Znf318 (Zinc finger protein 318) in Mus musculus [Q99PP2]

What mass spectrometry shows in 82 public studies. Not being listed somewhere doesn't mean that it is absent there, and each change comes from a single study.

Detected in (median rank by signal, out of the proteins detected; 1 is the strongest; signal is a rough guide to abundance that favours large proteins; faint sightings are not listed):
- MIN6 cells [no. 1200 of 8300 (1 study)]
- cortical GFP-negative cells [no. 1200 of 3900 (2 studies, 640 to 1700)]
- spermatogonia [no. 1600 of 5900 (2 studies, 1300 to 1800)]
- B cells [no. 1800 of 6000 (3 studies, 210 to 2000)]
- kidney tubules [no. 1800 of 5600 (1 study)]
- spermatocytes [no. 2100 of 7000 (1 study)]
- embryo head [no. 2300 of 7400 (1 study)]
- activated B cells [no. 2400 of 7800 (2 studies, 2200 to 2500)]
- spleen B cells [no. 2100 of 5900 (2 studies, 1500 to 2700)]
- round spermatids [no. 2200 of 6100 (2 studies, 1600 to 2900)]
- mini-oocytes [no. 2700 of 6000 (1 study)]
- striatum [no. 3700 of 8800 (1 study)]
- cortical neurons (Mus musculus with West Nile virus) [no. 2800 of 4800 (1 study)]
- CD4+ T cells [no. 2800 of 4700 (2 studies, 1400 to 4200)]
- spleen [no. 3600 of 7300 (2 studies, 2600 to 4600)]
- retina [no. 3000 of 4800 (3 studies, 1500 to 4800)]
- kidney [no. 4500 of 11000 (1 study)]
- embryonic stem cells [no. 3500 of 6400 (9 studies, middle half 3300 to 4000)]
- cortical neurons [no. 3600 of 6700 (2 studies, 3100 to 4200)]
- embryonic fibroblasts [no. 4200 of 9000 (1 study)]
- Th17 cells [no. 3600 of 6000 (1 study)]
- immortalized bone marrow-derived macrophages [no. 3400 of 5100 (1 study)]
- MutuDC cells [no. 3800 of 6400 (1 study)]
- CD8+ T cells [no. 4200 of 7500 (2 studies, 4100 to 4400)]
- neocortex [no. 3600 of 5100 (1 study)]
- liver [no. 4200 of 6900 (6 studies, 2400 to 4500)]
- bone marrow-derived macrophages [no. 4300 of 7000 (2 studies, 4200 to 4500)]
- anterior presomitic mesoderm [no. 4500 of 7500 (1 study)]
- somites [no. 4600 of 7500 (1 study)]
- posterior presomitic mesoderm [no. 4500 of 7400 (1 study)]
- pluripotent stem cells [no. 4400 of 7000 (1 study)]
- ML-1 cells [no. 4500 of 7100 (1 study)]
- microglia [no. 4900 of 8000 (2 studies, 3600 to 6200)]
- testis [no. 4900 of 7800 (4 studies, 2600 to 5100)]
- forebrain [no. 5200 of 7600 (1 study)]
- brain [no. 6500 of 9700 (2 studies, 6500 to 6600)]
- primary neurons [no. 6400 of 9200 (1 study)]
- glomeruli [no. 6700 of 9700 (1 study)]

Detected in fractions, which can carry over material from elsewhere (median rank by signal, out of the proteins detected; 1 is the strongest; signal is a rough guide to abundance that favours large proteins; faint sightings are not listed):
- embryonic stem cells, chromatin [no. 670 of 2900 (1 study)]
- dermal microvascular endothelial cells, extracellular vesicles [no. 860 of 3300 (1 study)]
- pluripotent stem cells, chromatin [no. 1700 of 5600 (1 study)]

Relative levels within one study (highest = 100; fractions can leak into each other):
- fractions of neural stem cells: nucleus 100, whole 43, cytosol 27

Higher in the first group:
- 2i + LIF medium vs serum + LIF medium [chromatin purified by SPACE from 46C mouse embryonic stem cells]: 1.6x (n=2)
- wild-type Citrobacter rodentium infection vs uninfected [intestinal epithelial cells isolated from the colon of mice]: 1.3x (n=2)
- IgE and IL-4 vs untreated [cultured primary mouse mast cells]: 1.7x (n=4)
- 4 weeks vs 1 week of age [spleen of C57BL/6J mice]: 1.5x (n=10)
- Mov10l1 conditional knockout vs littermate control [testes of adult mice]: 1.7x (n=5)

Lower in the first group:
- LPS + IL-4 stimulation vs naive [primary B cells from mouse lymph nodes, activated in culture]: 2.1x (n=3)
- activated vs naive [primary B cells from mouse lymph nodes]: 1.9x (n=3)
- TLR9 ligand added vs none, in wild-type B cells stimulated with anti-IgM and anti-CD40 [splenic CD23+ B cells from mice, purified and stimulated in vitro]: 1.3x (n=4)
- TLR9 ligand added vs none, in Rock1 knockout B cells stimulated with anti-IgM and anti-CD40 [splenic CD23+ B cells from mice, purified and stimulated in vitro]: 1.4x (n=4)
- anti-CD40 + IL-4 (40 h) vs naive [B cells purified from lymph nodes of adult C57BL/6 mice]: 1.7x (n=3)
- anti-IgM (40 h) vs naive [B cells purified from lymph nodes of adult C57BL/6 mice]: 1.6x (n=3)
- anti-IgM + anti-CD40 (40 h) vs naive [B cells purified from lymph nodes of adult C57BL/6 mice]: 1.9x (n=3)
- anti-IgM + anti-CD40 + IL-4 (40 h) vs naive [B cells purified from lymph nodes of adult C57BL/6 mice]: 3x (n=3)
- anti-IgM + IL-4 (40 h) vs naive [B cells purified from lymph nodes of adult C57BL/6 mice]: 2x (n=3)
- Compound 27 Elovl1 inhibitor (7 days) vs vehicle [membrane fraction of bone marrow cells from INR leukemic mice co-cultured with bone marrow endothelial cells]: 2.5x (n=3)
- 4 weeks vs 1 week of age [brain of C57BL/6J mice]: 1.8x (n=9)
- NMDA-induced chemical LTD vs untreated [primary cortical neurons cultured from E16.5 C57BL/6 mouse embryos]: 1.3x (n=4)
- Elp3 knockout vs control, both with 50 nM rapamycin [mouse EPP2 pancreatic cancer cells with doxycycline-induced Cas9]: 1.8x (n=5)
- 4 weeks vs 1 week of age [kidney of C57BL/6J mice]: 2.1x (n=10)
- 24 h 2D culture of primary hepatocytes vs whole liver [primary hepatocytes isolated from liver of adult male C57BL/6NTac mice and 2D-cultured vs liver of adult male C57BL/6NTac mice]: 2.6x (n=8)
- pathogenic Th2 (TSLP + anti-GITR) vs classical Th2 polarisation, in HDAC1 knockout cells [in vitro polarised CD4+ T cells from spleen and lymph nodes of mice]: 1.4x (n=4)

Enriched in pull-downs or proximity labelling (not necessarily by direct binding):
- biotin-labelled p300 proximity pull-down vs no-biotin control [streptavidin pull-downs from mouse embryonic stem cells expressing a p300 proximity-labelling fusion]: quantified only in Plus biotin (n=6)
- KLF5 antibody pull-down vs IgG control [anti-KLF5 and control IgG immunoprecipitations from mouse E14 embryonic stem cells]: quantified only in ESC KLF5 (n=3)
- Anxa1-Cre APEX2 pull-down vs Cre-negative control, Lrrk2 G2019S vehicle [streptavidin pull-downs of APEX2-biotinylated proteins from the striatum of adult mice with Anxa1-Cre-targeted dopamine axons]: 10x (n=3)
- Flag-EZH1 pull-down vs untagged control [anti-FLAG pull-downs from testis nuclear extracts of adult mice]: quantified only in EZH1-Flag (n=3)
- KLF5 antibody pull-down vs IgG control [anti-KLF5 and control IgG immunoprecipitations from mouse trophoblast stem cells]: quantified only in TSC KLF5 (n=3)

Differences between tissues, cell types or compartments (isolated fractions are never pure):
- GFP-positive interneurons vs GFP-negative cells, both from sham mice [Mus musculus]: 2.2x lower (n=6)
- nucleus vs whole cell input [mouse neural stem cells]: 2.3x higher (n=4)
- nucleus vs cytosol [mouse neural stem cells]: 3.5x higher (n=4)

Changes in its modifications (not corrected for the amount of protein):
- S1032 phosphorylation (Q99PP2): 32 °C vs 37 °C, both in 350 mOsm/l medium [quiescent primary lung fibroblasts from mice, grown to confluence in culture]: 1.6x lower (n=2)
- S167 phosphorylation (Q99PP2): Fgfr2 lacking exon 18 fused to Bicc1 vs full-length Fgfr2 fused to Bicc1 [mouse NMuMG mammary epithelial cells stably expressing the indicated construct]: 2x lower (n=3)
- S1993 phosphorylation (Q99PP2): JAK2 V617F vs wild-type JAK2, both untreated [mouse Ba/F3 pro-B cells expressing JAK2]: quantified only in WT untreated (n=4)
- S1993 phosphorylation (Q99PP2): EPO vs untreated, wild-type JAK2 [mouse Ba/F3 pro-B cells expressing JAK2]: quantified only in WT untreated (n=4)
- S2192 phosphorylation (Q99PP2): dexamethasone vs untreated, both insulin-stimulated [mouse 3T3-L1 adipocytes differentiated in culture]: 2.2x lower (n=4)
- S239 and/or S246 phosphorylation (Q99PP2): Ybx1 shRNA knockdown vs non-targeting shRNA [mouse Ba/F3 pro-B cells expressing JAK2 V617F]: 2.1x lower (n=4)
- S246 phosphorylation (Q99PP2): insulin (100 nM, 10 min) vs no insulin, in control cells [mouse 3T3-L1 adipocytes differentiated in culture]: 1.7x higher (n=6)
- S40 phosphorylation (Q99PP2): Fgfr2 lacking exon 18 overexpression vs GFP [mouse NMuMG mammary epithelial cells stably expressing the indicated construct]: 1.7x lower (n=4)
- S41 phosphorylation (Q99PP2): Fgfr2 lacking exon 18 fused to Bicc1 vs full-length Fgfr2 fused to Bicc1 [mouse NMuMG mammary epithelial cells stably expressing the indicated construct]: 2.4x lower (n=3)
- S557 phosphorylation (Q99PP2): insulin stimulation vs no insulin, both untreated [3T3-L1 adipocytes differentiated in culture from fibroblasts]: 3x higher (n=4)
- S557 phosphorylation (Q99PP2): insulin (100 nM, 10 min) vs no insulin, in control cells [mouse 3T3-L1 adipocytes differentiated in culture]: 3.7x higher (n=6)
- S557 phosphorylation (Q99PP2): insulin (100 nM, 10 min) vs no insulin, in dexamethasone-treated cells [mouse 3T3-L1 adipocytes differentiated in culture]: 2.1x higher (n=4)
- S557 phosphorylation (Q99PP2): insulin (100 nM, 10 min) vs no insulin, in TNF-treated cells [mouse 3T3-L1 adipocytes differentiated in culture]: 2x higher (n=4)
- S557 phosphorylation (Q99PP2): insulin (100 nM, 10 min) vs no insulin, in MPQ-treated cells [mouse 3T3-L1 adipocytes differentiated in culture]: 3.6x higher (n=4); this study has 3 more such comparisons
- S557 phosphorylation (Q99PP2): JAK2 V617F vs wild-type JAK2, both untreated [mouse Ba/F3 pro-B cells expressing JAK2]: 2.5x higher (n=4)
- S557 phosphorylation (Q99PP2): EPO vs untreated, wild-type JAK2 [mouse Ba/F3 pro-B cells expressing JAK2]: 2.4x higher (n=4)
- S557 phosphorylation (Q99PP2): ruxolitinib and EPO vs EPO alone, wild-type JAK2 [mouse Ba/F3 pro-B cells expressing JAK2]: 1.9x lower (n=4)
- S557 phosphorylation (Q99PP2): quizartinib (24 h) vs untreated [mouse Ba/F3 cells expressing FLT3-ITD with the insertion in the juxtamembrane domain]: 1.6x lower (n=4)
- S557 phosphorylation (Q99PP2): pilocarpine-induced status epilepticus vs mock treatment, both 4 h after, diazepam given to both [hippocampus of adult male C57BL/6N mice]: 2x higher (n=4)
- S59 phosphorylation (Q99PP2): TrkC D240A;D242A knock-in vs wild type [cortex of 4-6 week-old mice]: 1.6x lower (n=4)
- S599 phosphorylation (Q99PP2): JAK2 V617F vs wild-type JAK2, both untreated [mouse Ba/F3 pro-B cells expressing JAK2]: quantified only in V617F untreated (n=4)
- S69 and/or S71 phosphorylation (Q99PP2): Ybx1 shRNA knockdown vs non-targeting shRNA [mouse Ba/F3 pro-B cells expressing JAK2 V617F]: 1.6x lower (n=4)
- S69 and/or S71 phosphorylation (Q99PP2): Fgfr2 lacking exon 18 overexpression vs GFP [mouse NMuMG mammary epithelial cells stably expressing the indicated construct]: quantified only in GFP control (n=4)
- S721 phosphorylation (Q99PP2): insulin stimulation vs no insulin, both untreated [3T3-L1 adipocytes differentiated in culture from fibroblasts]: 2.4x higher (n=4)
- S721 phosphorylation (Q99PP2): ruxolitinib and EPO vs EPO alone, wild-type JAK2 [mouse Ba/F3 pro-B cells expressing JAK2]: quantified only in WT EPO (n=4)
- S79 and/or S81 phosphorylation (Q99PP2): Fgfr2 lacking exon 18 overexpression vs GFP [mouse NMuMG mammary epithelial cells stably expressing the indicated construct]: 1.7x lower (n=4)
- T603 phosphorylation (Q99PP2): JAK2 V617F vs wild-type JAK2, both untreated [mouse Ba/F3 pro-B cells expressing JAK2]: quantified only in V617F untreated (n=4)
- Y726 phosphorylation (Q99PP2): insulin (100 nM, 10 min) vs no insulin, in control cells [mouse 3T3-L1 adipocytes differentiated in culture]: 2.1x higher (n=6)
- Y726 phosphorylation (Q99PP2): insulin (100 nM, 10 min) vs no insulin, in MPQ-treated cells [mouse 3T3-L1 adipocytes differentiated in culture]: 2x higher (n=4)
- Y726 phosphorylation (Q99PP2): TNF vs untreated, both insulin-stimulated [mouse 3T3-L1 adipocytes differentiated in culture]: 2.1x lower (n=4)
- Y726 phosphorylation (Q99PP2): dexamethasone vs untreated, both unstimulated [mouse 3T3-L1 adipocytes differentiated in culture]: 2.2x higher (n=4)